== XP_013841261.2, transcriptional activator protein Pur-beta in Sus scrofa ==

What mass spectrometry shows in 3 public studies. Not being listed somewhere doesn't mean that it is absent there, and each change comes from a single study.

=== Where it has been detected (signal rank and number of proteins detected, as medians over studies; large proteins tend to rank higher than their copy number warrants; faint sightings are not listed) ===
  muscle satellite cells: #1100 of 2700 (1 study)
  heart: #1000 of 1700 (1 study)
  skeletal muscle: #1300 of 2100 (1 study)

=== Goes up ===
  differentiated vs proliferating, DMD, in satellite cells isolated from skeletal muscle of 3-day-old pigs and expanded in culture: 1.7-fold (n=4)